# MISP (Mitotic interactor and substrate of PLK1), Homo sapiens (entries 1 to 196 of 392)

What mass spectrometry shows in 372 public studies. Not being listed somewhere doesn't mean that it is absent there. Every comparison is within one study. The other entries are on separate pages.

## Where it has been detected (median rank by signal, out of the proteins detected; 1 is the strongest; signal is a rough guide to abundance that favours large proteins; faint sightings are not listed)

* small intestine epithelium | no. 100 of 890 (1 study)
* intestinal organoid monolayers (Homo sapiens with microbial community) | no. 350 of 6300 (1 study)
* jejunal mucosa | no. 360 of 6400 (1 study)
* enteroids | no. 380 of 6300 (1 study)
* bronchial epithelial cells (Homo sapiens with Severe acute respiratory syndrome coronavirus 2) | no. 360 of 5400 (1 study)
* ileal surface epithelium | no. 170 of 1100 (1 study)
* jejunal enterocytes | no. 410 of 6200 (1 study)
* SU.86.86 cells | no. 500 of 7900 (1 study)
* bronchial epithelial cells (Homo sapiens with Severe acute respiratory syndrome-related coronavirus) | no. 430 of 5400 (1 study)
* jejunal enteroids | no. 490 of 6700 (1 study)
* KYSE-270 cells | no. 540 of 8300 (1 study)
* RERF-LC-KJ cells | no. 350 of 3300 (1 study)
* SNU-C5 cells | no. 560 of 8000 (1 study)
* SNU-C5 cells (Homo sapiens with Escherichia coli) | no. 620 of 9100 (1 study)
* A549-hACE2 cells (Homo sapiens with Severe acute respiratory syndrome coronavirus 2) | no. 560 of 6700 (1 study)
* ABC-1 cells | no. 400 of 3300 (1 study)
* A549-hACE2 cells | no. 600 of 6700 (1 study)
* LS1034 cells | no. 650 of 7900 (1 study)
* LS180 cells | no. 760 of 11000 (1 study)
* intestine | no. 390 of 2400 (2 studies, 230 to 560)
* urothelial cells | no. 710 of 7500 (1 study)
* urothelial cells (Homo sapiens with BK polyomavirus) | no. 720 of 7500 (1 study)
* luminal progenitor cells | no. 630 of 5800 (1 study)
* ileum | no. 500 of 3500 (1 study)
* Calu-3 cells | no. 740 of 7400 (2 studies, 520 to 970)
* intestinal epithelial cell monolayers | no. 640 of 5500 (1 study)
* A549 cells (Homo sapiens with Severe acute respiratory syndrome coronavirus 2) | no. 560 of 4100 (4 studies, 470 to 730)
* A549 cells (Homo sapiens with Influenza B virus) | no. 650 of 5300 (1 study)
* A549 cells | no. 710 of 6200 (29 studies, middle half 510 to 1100)
* A549 cells (Homo sapiens with Influenza A virus) | no. 770 of 7100 (4 studies, 490 to 2200)
* colon goblet cells | no. 760 of 6800 (1 study)
* H1944 cells | no. 480 of 2700 (1 study)
* A549 cells (Homo sapiens with Human adenovirus C serotype 5) | no. 720 of 5600 (1 study)
* low-grade serous ovarian carcinoma cell lines | no. 740 of 5500 (1 study)
* bronchial epithelial cells | no. 620 of 3700 (3 studies, 420 to 860)
* A549 cells (Homo sapiens with Simian adenovirus Y25 with Severe acute respiratory syndrome coronavirus 2) | no. 820 of 6400 (1 study)
* SQ20B cells | no. 590 of 3200 (1 study)
* Calu-3 cells (Homo sapiens with Severe acute respiratory syndrome coronavirus 2) | no. 900 of 7400 (4 studies, 720 to 1100)
* SiHa cells (Homo sapiens with Human papillomavirus type 16) | no. 680 of 3900 (1 study)
* SKOV3-IP1 cells | no. 860 of 6300 (1 study)
* HaCaT cells (Homo sapiens with Human alphaherpesvirus 1) | no. 840 of 5800 (1 study)
* A-498 cells | no. 980 of 7400 (1 study)
* EGI-1 cells | no. 870 of 5800 (1 study)
* colorectal adenoma | no. 830 of 5200 (2 studies, 720 to 940)
* AsPC-1 cells | no. 740 of 4000 (3 studies, 660 to 970)
* SW1463 cells | no. 1100 of 8600 (1 study)
* A549-ACE2 cells (Homo sapiens with Severe acute respiratory syndrome coronavirus 2) | no. 910 of 5700 (3 studies, 910 to 2800)
* MCF7 and T47D cells | no. 1100 of 7400 (1 study)
* gastric cancer cell lines | no. 1100 of 7500 (1 study)
* SUIT-2.028 cells | no. 520 of 1700 (1 study)
* SW1990 cells | no. 1000 of 7000 (1 study)
* HPAF-II cells | no. 770 of 3800 (2 studies, 640 to 900)
* SCC61 cells | no. 720 of 3300 (1 study)
* DLD-1 cells | no. 770 of 3800 (9 studies, middle half 650 to 850)
* NCI-H1568 cells | no. 1100 of 7200 (1 study)
* A549-ACE2 cells (Homo sapiens with Severe acute respiratory syndrome-related coronavirus) | no. 970 of 5700 (1 study)
* A549-ACE2 cells | no. 970 of 5700 (3 studies, 930 to 3000)
* KM12 cells | no. 960 of 5500 (2 studies, 340 to 1600)
* terminal ileum | no. 520 of 1500 (1 study)
* SW480 and SW620 cells | no. 820 of 3700 (1 study)
* DU145 cells | no. 1100 of 6200 (2 studies, 820 to 1300)
* colon mucosa | no. 830 of 3700 (4 studies, 680 to 1900)
* metastatic pancreatic ductal adenocarcinoma tumor | no. 1200 of 7000 (1 study)
* SW620 cells | no. 1100 of 6500 (5 studies, 850 to 1700)
* LM3 cells | no. 1000 of 5300 (1 study)
* Panc 10.05 cells | no. 1100 of 5500 (1 study)
* BT-20 cells | no. 1300 of 8100 (1 study)
* urothelial tumor cells | no. 900 of 3700 (1 study)
* LS174T cells | no. 1000 of 4700 (2 studies, 660 to 1400)
* Caco-2 cells (Homo sapiens with Severe acute respiratory syndrome coronavirus 2) | no. 1100 of 5100 (4 studies, 950 to 1600)
* GP2d cells | no. 1200 of 6200 (1 study)
* SK-BR-3 cells | no. 1200 of 5600 (3 studies, 670 to 1800)
* AGS cells | no. 1100 of 5300 (3 studies, 970 to 2100)
* H1975 cells | no. 870 of 3000 (1 study)
* duodenum | no. 590 of 1300 (2 studies, 440 to 740)
* colon | no. 1100 of 4400 (7 studies, 310 to 2000)
* urothelial tumoroids | no. 1000 of 3800 (1 study)
* HaCaT cells | no. 1000 of 3900 (7 studies, 650 to 1500)
* SW48 cells | no. 950 of 3400 (1 study)
* N/TERT-1 keratinocytes | no. 1400 of 6900 (1 study)
* HPAC cells | no. 810 of 2400 (3 studies, 580 to 840)
* epithelium overlying fibroblastic foci | no. 860 of 2500 (1 study)
* HSC-6 cells | no. 980 of 3200 (1 study)
* NUGC cells | no. 840 of 2200 (1 study)
* nasal epithelium ALI culture (Homo sapiens with Severe acute respiratory syndrome coronavirus 2) | no. 1200 of 4300 (1 study)
* distal colon | no. 700 of 1600 (1 study)
* Caco-2 cells | no. 1400 of 6000 (4 studies, 1100 to 3400)
* SW480 cells | no. 1500 of 6900 (7 studies, 620 to 2700)
* proximal colon | no. 710 of 1600 (1 study)
* nasal epithelium ALI culture | no. 1200 of 4300 (1 study)
* H460 cells | no. 980 of 3000 (1 study)
* HBEC3-KT cells | no. 1200 of 4600 (1 study)
* OE33 cells | no. 1200 of 4600 (2 studies, 820 to 1700)
* BPH1 cells | no. 730 of 1600 (1 study)
* pancreatic cancer cell lines | no. 1100 of 3500 (1 study)
* NUGC-4 cells | no. 890 of 2300 (1 study)
* NCI-H2030 cells | no. 1400 of 5600 (2 studies, 1200 to 1600)
* NCM460 cells | no. 680 of 1300 (1 study)
* lung airway cells | no. 720 of 1500 (1 study)
* Huh7 cells (Homo sapiens with Severe acute respiratory syndrome coronavirus 2) | no. 1200 of 4200 (1 study)
* nasal secretions | no. 710 of 1400 (1 study)
* colon organoids | no. 1100 of 3300 (3 studies, 290 to 1200)
* MFM223 and MDA-MB-231 cells | no. 1700 of 6900 (1 study)
* NCI-H292 cells | no. 1600 of 6000 (1 study)
* transplanted colon organoids | no. 1400 of 4700 (1 study)
* ERα-CALUX cells | no. 1400 of 4700 (1 study)
* MCF10A cells | no. 1800 of 6800 (6 studies, 1300 to 3000)
* esophagus | no. 1600 of 5800 (3 studies, 1500 to 4000)
* KM12SM cells | no. 1800 of 6700 (1 study)
* JSQ-3 cells | no. 1200 of 3300 (1 study)
* SCaBER cells | no. 1600 of 5400 (1 study)
* kidney cortex | no. 1700 of 6200 (1 study)
* Ishikawa cells | no. 1600 of 5400 (2 studies, 1500 to 1700)
* pancreatic tumor epithelium | no. 1300 of 3200 (1 study)
* MKN45 cells | no. 1100 of 2400 (1 study)
* SK-OV-3 cells | no. 1500 of 4400 (4 studies, 730 to 2600)
* pancreatic tumor | no. 1600 of 5100 (4 studies, 1400 to 4000)
* HCT-15 cells | no. 1800 of 5900 (2 studies, 1400 to 2100)
* SUIT-2 cells | no. 1100 of 2300 (2 studies, 1000 to 1200)
* HT-29 cells | no. 2000 of 7100 (6 studies, 160 to 2700)
* HBLAK cells | no. 1100 of 2400 (1 study)
* Huh7 cells | no. 2000 of 7200 (5 studies, 550 to 6900)
* HCT116 cells | no. 1800 of 5700 (28 studies, middle half 1200 to 2300)
* liver metastasis | no. 2000 of 7000 (1 study)
* cancer cell lines | no. 1900 of 6600 (1 study)
* NCI-H838 cells | no. 1300 of 3100 (1 study)
* KM12L4a cells | no. 1800 of 5600 (1 study)
* OVCAR-3 cells | no. 2100 of 7300 (3 studies, 600 to 2200)
* pancreatic stroma | no. 1100 of 2000 (1 study)
* cultured breast cell line | no. 2100 of 6900 (1 study)
* breast cell lines | no. 1200 of 2300 (1 study)
* NIH:OVCAR-3 cells | no. 1800 of 4900 (1 study)
* HCCLM3 cells | no. 1900 of 5800 (1 study)
* Capan-2 cells | no. 1500 of 3700 (2 studies, 1400 to 1600)
* colorectal cancer organoids | no. 2000 of 6200 (3 studies, 970 to 2200)
* HPDE cells | no. 1300 of 2500 (1 study)
* KM12C cells | no. 2100 of 6800 (1 study)
* prostate cancer cells | no. 2300 of 8400 (2 studies, 790 to 3900)
* SK-MEL-28 cells | no. 2700 of 11000 (1 study)
* ascending colon | no. 1200 of 2300 (1 study)
* BT12 cells | no. 1300 of 2400 (1 study)
* TT cells | no. 2400 of 8100 (1 study)
* colorectal tumor | no. 1700 of 4000 (5 studies, 740 to 2900)
* prostate cancer organoids | no. 2200 of 7100 (1 study)
* SCC13 cells | no. 1800 of 4400 (1 study)
* BxPC-3 cells | no. 1600 of 3400 (2 studies)
* OECM-1 cells | no. 2200 of 6700 (1 study)
* 22Rv1 cells | no. 2000 of 5100 (3 studies, 1600 to 2100)
* EBC-1 cells | no. 2000 of 5000 (2 studies, 570 to 3300)
* honeycomb cyst airway | no. 1700 of 3500 (1 study)
* alveolar type 2 epithelial cells | no. 1400 of 2600 (1 study)
* RT-112 cells | no. 1400 of 2600 (2 studies, 1100 to 1700)
* MKN cells | no. 1300 of 2200 (1 study)
* U2OS cells | no. 2300 of 6600 (13 studies, middle half 1800 to 3700)
* colon cancer cells | no. 2200 of 6100 (1 study)
* bronchoalveolar lavage fluid | no. 1300 of 2000 (1 study)
* bile duct | no. 2000 of 4600 (1 study)
* A1847 cells | no. 2000 of 4400 (1 study)
* PC-3 cells | no. 2500 of 6600 (6 studies, 1800 to 4500)
* N/TERT keratinocytes | no. 2100 of 4700 (1 study)
* MCF7 cells | no. 2300 of 5900 (21 studies, middle half 1600 to 3300)
* rectal cancer | no. 1900 of 4000 (1 study)
* OVCAR-8 cells | no. 2400 of 6300 (2 studies, 1700 to 3200)
* MDA-MB-231 cells | no. 2400 of 5800 (6 studies, 1500 to 4100)
* tumor | no. 2500 of 6200 (1 study)
* PL45 cells | no. 1600 of 2500 (1 study)
* kidney tubules | no. 2300 of 5000 (1 study)
* PSN1 cells | no. 3100 of 8900 (1 study)
* HepG2 cells | no. 2400 of 5300 (6 studies, 1300 to 5400)
* small airway | no. 1700 of 2600 (1 study)
* lung adenocarcinoma cells | no. 2800 of 7100 (2 studies, 630 to 5100)
* breast tumor | no. 2300 of 4600 (1 study)
* exocrine pancreas parenchyma | no. 2600 of 5900 (1 study)
* BT-474 cells | no. 2700 of 6100 (3 studies, 2300 to 3700)
* H441 cells | no. 3000 of 7600 (3 studies, 2100 to 4600)
* kidney | no. 2000 of 3300 (2 studies, 1500 to 2500)
* K029A cells | no. 2800 of 6300 (1 study)
* renal proximal tubular epithelial cells | no. 3000 of 7500 (1 study)
* lung tumor | no. 2900 of 6800 (2 studies, 1400 to 4500)
* lung | no. 3000 of 7300 (4 studies, 680 to 3700)
* kidney tubulointerstitium | no. 2900 of 6800 (1 study)
* pancreas | no. 2800 of 6300 (2 studies, 1800 to 3900)
* PEO1 cells | no. 2800 of 6300 (1 study)
* keratinocytes | no. 2400 of 4300 (3 studies, 390 to 2600)
* VL-17A cells | no. 2800 of 6100 (1 study)
* pancreatic duct-like organoids | no. 2600 of 5200 (2 studies, 2100 to 3100)
* renal proximal tubular epithelial cells (Homo sapiens with BK polyomavirus) | no. 3200 of 7500 (1 study)
* U-87 MG cells | no. 3200 of 7400 (1 study)
* CuFi-5 cells | no. 2300 of 3700 (1 study)
* H226 cells | no. 2100 of 3100 (1 study)
* patient-derived tumoroids | no. 3100 of 6600 (1 study)
* A431 cells | no. 3500 of 8000 (2 studies, 2300 to 4700)
* kidney tubular epithelial cells | no. 3800 of 9200 (1 study)
* COR-L24 cells | no. 3600 of 8500 (1 study)
* liver | no. 2500 of 3900 (2 studies, 1700 to 3200)
* H4 neuroglioma cells | no. 2400 of 3500 (1 study)